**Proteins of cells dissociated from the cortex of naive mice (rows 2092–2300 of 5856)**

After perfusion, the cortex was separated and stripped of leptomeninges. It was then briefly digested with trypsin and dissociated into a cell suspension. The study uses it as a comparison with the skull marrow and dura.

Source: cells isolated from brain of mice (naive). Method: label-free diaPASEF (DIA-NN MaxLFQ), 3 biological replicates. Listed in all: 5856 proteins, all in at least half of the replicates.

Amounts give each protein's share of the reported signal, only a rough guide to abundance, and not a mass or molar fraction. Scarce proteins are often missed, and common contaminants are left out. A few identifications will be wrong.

Rank	Gene	Protein name	Share (ppm)
2092	Rab27b	Ras-related protein Rab-27B	62
2093	Specc1	Cytospin-B	62
2094	Met	Hepatocyte growth factor receptor	62
2095	Tbc1d10c	Carabin	61
2096	Mical3	[F-actin]-monooxygenase MICAL3	61
2097	Rpl35	Large ribosomal subunit protein uL29	61
2098	Kcnj6	G protein-activated inward rectifier potassium channel 2	61
2099	Dnajb4	DnaJ homolog subfamily B member 4	61
2100	Mecp2	Methyl-CpG-binding protein 2	61
2101	Map3k5	Mitogen-activated protein kinase kinase kinase 5	61
2102	Mark1	Serine/threonine-protein kinase MARK1	61
2103	Kgd4	Alpha-ketoglutarate dehydrogenase component 4	61
2104	Iglon5	IgLON family member 5	61
2105	Copb2	Coatomer subunit beta'	61
2106	Igkv6-17	Immunoglobulin kappa chain variable 6-17	61
2107	Prmt5	Protein arginine N-methyltransferase 5	61
2108	Inpp5f	Phosphatidylinositide phosphatase SAC2	61
2109	Rbm26	RNA-binding protein 26	61
2110	Myo1h	Unconventional myosin-Ih	61
2111	Fkbp3	Peptidyl-prolyl cis-trans isomerase FKBP3	61
2112	Mtx1	Metaxin-1	61
2113	Dennd5a	DENN domain-containing protein 5A	61
2114	Dgkb	Diacylglycerol kinase beta	61
2115	Mmab	Corrinoid adenosyltransferase MMAB	61
2116	Nup93	Nuclear pore complex protein Nup93	61
2117	Dnajb2	DnaJ homolog subfamily B member 2	61
2118	Timm29	Mitochondrial import inner membrane translocase subunit Tim29	61
2119	Cryz	Quinone oxidoreductase	61
2120	Rdh14	Retinol dehydrogenase 14	61
2121	Abce1	ATP-binding cassette sub-family E member 1	61
2122	Mesd	LRP chaperone MESD	61
2123	Coro2a	Coronin-2A	61
2124	Acin1	Apoptotic chromatin condensation inducer in the nucleus	61
2125	Ppl	Periplakin	61
2126	Fam210a	Protein FAM210A	61
2127	Hmmr	Hyaluronan mediated motility receptor	61
2128	Stt3a	Dolichyl-diphosphooligosaccharide--protein glycosyltransferase subunit STT3A	60
2129	Rmdn3	Regulator of microtubule dynamics protein 3	60
2130	Exoc2	Exocyst complex component 2	60
2131	Ado	2-aminoethanethiol dioxygenase	60
2132	Rnf213	E3 ubiquitin-protein ligase RNF213	60
2133	Gstp1	Glutathione S-transferase P 1	60
2134	Camk2n1/Camk2n2	Calcium/calmodulin-dependent protein kinase II inhibitor 1	60
2135	Fam91a1	Protein FAM91A1	60
2136	Actr1b	Beta-centractin	60
2137	Agap3	Arf-GAP with GTPase, ANK repeat and PH domain-containing protein 3	60
2138	Snd1	Staphylococcal nuclease domain-containing protein 1	60
2139	Unc13a	Protein unc-13 homolog A	60
2140	Sf3b1	Splicing factor 3B subunit 1	60
2141	Gyg1	Glycogenin-1	60
2142	Cbs	Cystathionine beta-synthase	60
2143	Nolc1	Nucleolar and coiled-body phosphoprotein 1	60
2144	Lrrc59	Leucine-rich repeat-containing protein 59	60
2145	Chmp4b	Charged multivesicular body protein 4b	60
2146	Emc1	ER membrane protein complex subunit 1	60
2147	Trappc1	Trafficking protein particle complex subunit 1	60
2148	Abcd3	ATP-binding cassette sub-family D member 3	60
2149	Acadsb	Short/branched chain specific acyl-CoA dehydrogenase, mitochondrial	60
2150	Itsn1	Intersectin-1	60
2151	Plcl2	Inactive phospholipase C-like protein 2	60
2152	Cops7a	COP9 signalosome complex subunit 7a	60
2153	Cops8	COP9 signalosome complex subunit 8	60
2154	Rdx	Radixin	60
2155	Akr1b7	Aldo-keto reductase family 1 member B7	60
2156	Ephx1	Epoxide hydrolase 1	60
2157	Fnbp1	Formin-binding protein 1	60
2158	Nectin4	Nectin-4	60
2159	Tbca	Tubulin-specific chaperone A	59
2160	Exoc3	Exocyst complex component 3	59
2161	Ipo9	Importin-9	59
2162	Ufd1	Ubiquitin recognition factor in ER-associated degradation protein 1	59
2163	Frmd5	FERM domain-containing protein 5	59
2164	Pds5a	Sister chromatid cohesion protein PDS5 homolog A	59
2165	Ralb	Ras-related protein Ral-B	59
2166	Fmod	Fibromodulin	59
2167	Aprt	Adenine phosphoribosyltransferase	59
2168	Eif4a1	Eukaryotic initiation factor 4A-I	59
2169	Lmo7	LIM domain only 7	59
2170	Ccz1	Vacuolar fusion protein CCZ1 homolog	59
2171	Shc3	SHC-transforming protein 3	59
2172	Snx4	Sorting nexin-4	59
2173	Usp13	Ubiquitin carboxyl-terminal hydrolase 13	59
2174	Acaca	Acetyl-CoA carboxylase 1	59
2175	Itpr3	Inositol 1,4,5-trisphosphate-gated calcium channel ITPR3	59
2176	Vcpip1	Deubiquitinating protein VCPIP1	59
2177	Nudt10/Nudt11	Diphosphoinositol polyphosphate phosphohydrolase 3-alpha	59
2178	Daam1	Disheveled-associated activator of morphogenesis 1	59
2179	Mtmr9	Myotubularin-related protein 9	59
2180	Rpl23	Large ribosomal subunit protein uL14	59
2181	Fam221a	Protein FAM221A	59
2182	Dnajb1	DnaJ homolog subfamily B member 1	59
2183	Eif3f	Eukaryotic translation initiation factor 3 subunit F	59
2184	Pycr3	Pyrroline-5-carboxylate reductase 3	59
2185	Osbpl8	Oxysterol-binding protein-related protein 8	59
2186	Srgap3	SLIT-ROBO Rho GTPase-activating protein 3	59
2187	Pcyox1l	Prenylcysteine oxidase 1-like	58
2188	Pitrm1	Presequence protease, mitochondrial	58
2189	Tmem11	Transmembrane protein 11, mitochondrial	58
2190	Slirp	SRA stem-loop-interacting RNA-binding protein, mitochondrial	58
2191	Kpna3	Importin subunit alpha-4	58
2192	Numb	Protein numb homolog	58
2193	Fabp7	Fatty acid-binding protein, brain	58
2194	Ndst2	Bifunctional heparan sulfate N-deacetylase/N-sulfotransferase 2	58
2195	Ube2z	Ubiquitin-conjugating enzyme E2 Z	58
2196	Rab4b	Ras-related protein Rab-4B	58
2197	Tmem160	Transmembrane protein 160	58
2198	Ist1	IST1 homolog	58
2199	Ncstn	Nicastrin	58
2200	Denr	Density-regulated protein	58
2201	Vti1b	Vesicle transport through interaction with t-SNAREs homolog 1B	58
2202	Fis1	Mitochondrial fission 1 protein	58
2203	Epm2aip1	EPM2A-interacting protein 1	58
2204	Rars1	Arginine--tRNA ligase, cytoplasmic	58
2205	Ptpn5	Tyrosine-protein phosphatase non-receptor type 5	58
2206	Slc27a1	Long-chain fatty acid transport protein 1	58
2207	Camkk1	Calcium/calmodulin-dependent protein kinase kinase 1	58
2208	Akr1b10	Aldo-keto reductase family 1, member B10 (aldose reductase)	58
2209	Acss1	Acetyl-coenzyme A synthetase 2-like, mitochondrial	58
2210	Kcnj9	G protein-activated inward rectifier potassium channel 3	58
2211	Mff	Mitochondrial fission factor	57
2212	Chmp3	Charged multivesicular body protein 3	57
2213	Eif4g2	Eukaryotic translation initiation factor 4 gamma 2	57
2214	Pmm2	Phosphomannomutase 2	57
2215	Snrpb	Small nuclear ribonucleoprotein-associated protein B	57
2216	Fam136a	Protein FAM136A	57
2217	Rpl22	Large ribosomal subunit protein eL22	57
2218	Mrtfb	Myocardin-related transcription factor B	57
2219	Tab2	TGF-beta-activated kinase 1 and MAP3K7-binding protein 2	57
2220	Hmgcl	Hydroxymethylglutaryl-CoA lyase, mitochondrial	57
2221	Mlc1	Membrane protein MLC1	57
2222	Itih1	Inter-alpha-trypsin inhibitor heavy chain H1	57
2223	Shroom2	Protein Shroom2	57
2224	Fga	Fibrinogen alpha chain	57
2225	Rangap1	Ran GTPase-activating protein 1	57
2226	Tgfbi	Transforming growth factor-beta-induced protein ig-h3	57
2227	Plxna1	Plexin-A1	57
2228	Pcdhgc5	Pcdhgc5 protein	57
2229	Cdkn2aip	CDKN2A-interacting protein	57
2230	Taco1	Translational activator of cytochrome c oxidase 1	57
2231	Appl2	DCC-interacting protein 13-beta	57
2232	Slc44a1	Choline transporter-like protein 1	57
2233	Fhl1	Four and a half LIM domains protein 1	57
2234	Rcc2	Protein RCC2	57
2235	Uap1l1	UDP-N-acetylhexosamine pyrophosphorylase-like protein 1	57
2236	Slc9a1	Sodium/hydrogen exchanger 1	57
2237	Coa3	Cytochrome c oxidase assembly factor 3 homolog, mitochondrial	57
2238	Tsc22d1	TSC22 domain family protein 1	57
2239	Tomm34	Mitochondrial import receptor subunit TOM34	57
2240	Apba1	Amyloid-beta A4 precursor protein-binding family A member 1	57
2241	Slc38a3	Sodium-coupled neutral amino acid transporter 3	57
2242	Cdc37	Hsp90 co-chaperone Cdc37	57
2243	Myo5b/Myo5a	Unconventional myosin-Vb	56
2244	Ech1	Delta(3,5)-Delta(2,4)-dienoyl-CoA isomerase, mitochondrial	56
2245	Srgap2	SLIT-ROBO Rho GTPase-activating protein 2	56
2246	Lrrc47	Leucine-rich repeat-containing protein 47	56
2247	Uba5	Ubiquitin-like modifier-activating enzyme 5	56
2248	Kcnc3	Voltage-gated potassium channel KCNC3	56
2249	Aldh3b1	Aldehyde dehydrogenase family 3 member B1	56
2250	Rab3gap2	Rab3 GTPase-activating protein non-catalytic subunit	56
2251	Mob4	MOB-like protein phocein	56
2252	Fam81a	Protein FAM81A	56
2253	Chga	Chromogranin-A	56
2254	Tln1	Talin-1	56
2255	Btbd17	BTB/POZ domain-containing protein 17	56
2256	Sgtb	Small glutamine-rich tetratricopeptide repeat-containing protein beta	56
2257	Gfm1	Elongation factor G, mitochondrial	56
2258	Preb	Guanine nucleotide-exchange factor SEC12	56
2259	Jakmip2	Janus kinase and microtubule-interacting protein 2	56
2260	Atp6ap2	Renin receptor	56
2261	Smchd1	Structural maintenance of chromosomes flexible hinge domain-containing protein 1	56
2262	Coasy	Bifunctional coenzyme A synthase	56
2263	Snrnp200	U5 small nuclear ribonucleoprotein 200 kDa helicase	56
2264	Ptprn2	Receptor-type tyrosine-protein phosphatase N2	56
2265	Vcam1	Vascular cell adhesion protein 1	56
2266	Chmp2a	Charged multivesicular body protein 2a	56
2267	Mccc2	Methylcrotonoyl-CoA carboxylase beta chain, mitochondrial	56
2268	Dync2i1	Cytoplasmic dynein 2 intermediate chain 1	56
2269	Zeb1	Zinc finger E-box-binding homeobox 1	56
2270	Acad8	Isobutyryl-CoA dehydrogenase, mitochondrial	56
2271	Tanc2	Protein TANC2	56
2272	Serpinb6	Serpin B6	56
2273	Rabif	Guanine nucleotide exchange factor MSS4	55
2274	Rasgrf2	Ras-specific guanine nucleotide-releasing factor 2	55
2275	Ddx6	Probable ATP-dependent RNA helicase DDX6	55
2276	Slc7a11	Cystine/glutamate transporter	55
2277	Efcc1	EF-hand and coiled-coil domain-containing protein 1	55
2278	Tut7	Terminal uridylyltransferase 7	55
2279	Tmem126a	Transmembrane protein 126A	55
2280	Flna	Filamin-A	55
2281	Gstz1	Maleylacetoacetate isomerase	55
2282	Kcnd3	A-type voltage-gated potassium channel KCND3	55
2283	Dnajc16	DnaJ homolog subfamily C member 16	55
2284	Hint3	Adenosine 5'-monophosphoramidase HINT3	55
2285	Tmem14c	Transmembrane protein 14C	55
2286	Trappc9	Trafficking protein particle complex subunit 9	55
2287	Cdh11	Cadherin-11	55
2288	Myoc	Myocilin	55
2289	Rnf126	E3 ubiquitin-protein ligase RNF126	55
2290	Plxnb1	Plexin-B1	55
2291	Cbr4	3-oxoacyl-[acyl-carrier-protein] reductase	55
2292	Eml2	Echinoderm microtubule-associated protein-like 2	55
2293	Hsdl1	Inactive hydroxysteroid dehydrogenase-like protein 1	55
2294	Selenbp1	Methanethiol oxidase	55
2295	Rbm15b	Putative RNA-binding protein 15B	55
2296	Usp7	Ubiquitin carboxyl-terminal hydrolase 7	55
2297	Znf512	Zinc finger protein 512	55
2298	Gde1	Glycerophosphodiester phosphodiesterase 1	55
2299	Vps52	Vacuolar protein sorting-associated protein 52 homolog	55
2300	Gpr179	G-protein coupled receptor 179	55